Title: Mus musculus Usp22 Ubiquitin carboxyl-terminal hydrolase 22 [Q5DU02]

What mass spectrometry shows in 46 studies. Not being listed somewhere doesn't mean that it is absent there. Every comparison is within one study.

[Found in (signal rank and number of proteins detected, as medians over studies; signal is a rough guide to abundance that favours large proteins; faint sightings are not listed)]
  intestine; #2000 of 8000 (1 study)
  embryonic cerebral cortex; #2700 of 6200 (2 studies, 2400 to 3000)
  embryonic stem cells; #2900 of 6400 (5 studies, 1700 to 5200)
  spermatogonia; #2700 of 4600 (1 study)
  primary neurons; #3800 of 9200 (1 study)
  retinal progenitor cells; #2700 of 4700 (1 study)
  B16-F10 cells; #3600 of 7400 (1 study)
  gastruloids; #3100 of 5500 (1 study)
  retina; #3700 of 7300 (1 study)
  cerebral cortex; #3800 of 7200 (3 studies, 730 to 5600)
  hippocampus; #3200 of 4900 (4 studies, 1800 to 4600)
  blood progenitor cells; #4200 of 8300 (1 study)
  embryo head; #4000 of 7400 (1 study)
  T cells; #4100 of 7400 (1 study)
  cortical neurons; #4000 of 6900 (3 studies, 3100 to 5200)
  testis; #5000 of 8900 (2 studies, 4800 to 5200)
  brain; #4900 of 8600 (4 studies, 4400 to 5100)
  hippocampal neurons; #4900 of 8000 (1 study)
  embryonic fibroblasts; #5300 of 8900 (2 studies, 4500 to 6200)
  thalamus; #5400 of 8800 (1 study)
  somites; #5100 of 7500 (1 study)
  striatum; #5600 of 8800 (1 study)

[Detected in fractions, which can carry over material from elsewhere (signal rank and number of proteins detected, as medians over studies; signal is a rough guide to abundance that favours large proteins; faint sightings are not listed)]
  embryonic stem cells, chromatin; #1600 of 7900 (1 study)

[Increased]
  activated vs naive — primary B cells from mouse lymph nodes — 2.8x (n=3)
  LPS and IL-4 (24 h) vs naive — CD19+ B cells sorted from lymph nodes of adult C57BL/6 mice — 3.1x (n=3)
  anti-CD40 + IL-4 (40 h) vs naive — B cells purified from lymph nodes of adult C57BL/6 mice — 3.5x (n=3)
  anti-IgM + anti-CD40 (40 h) vs naive — B cells purified from lymph nodes of adult C57BL/6 mice — 3.6x (n=3)
  anti-IgM + anti-CD40 + IL-4 (40 h) vs naive — B cells purified from lymph nodes of adult C57BL/6 mice — 3.8x (n=3)
  anti-IgM + IL-4 (40 h) vs naive — B cells purified from lymph nodes of adult C57BL/6 mice — 4x (n=3)
  24 h of epiblast-like cell induction vs untreated — mouse embryonic stem cells (E14TG2a) differentiated towards epiblast-like cells — 2x (n=4)
  48 h of epiblast-like cell induction vs untreated — mouse embryonic stem cells (E14TG2a) differentiated towards epiblast-like cells — 2.3x (n=4)
  epiblast-like cells (48 h differentiation) vs naive embryonic stem cells, both wild type — epiblast-like cells differentiated for 48 h from mouse J1 embryonic stem cells vs naive mouse J1 embryonic stem cells cultured in 2i/LIF — 1.9x (n=3)
  6-AN/Cys@ZIF-8 (24 h) vs untreated — mouse Hepa1-6 hepatoma cells — 1.5x (n=4)

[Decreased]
  Myc knockout vs control — splenic follicular B cells from mice, sorted and activated in culture with anti-IgM and IL-4 for 24 h — 4.1x (n=3)
  4 weeks vs 1 week of age — brain of C57BL/6J mice — 2.6x (n=9)
  zygotene vs leptotene spermatocytes — sorted male germ cells from mouse testis — quantified only in Leptotene (n=3)

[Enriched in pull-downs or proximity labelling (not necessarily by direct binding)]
  HA-IKZF1 wild-type pull-down vs control cells pull-down — anti-HA pull-downs from mouse B3 pre-B cells — quantified only in IKZF1 wild type (n=3)
  Klf2 pull-down vs control pull-down — nuclear extracts of mouse embryonic stem cells incubated with beads — quantified only in Klf2 pull-down (n=2, technical repeats)

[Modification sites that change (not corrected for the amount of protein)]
  S237 phosphorylation (Q5DU02): 72 h of epiblast-like cell induction vs untreated — mouse embryonic stem cells (E14TG2a) differentiated towards epiblast-like cells — 3.2x higher (n=4)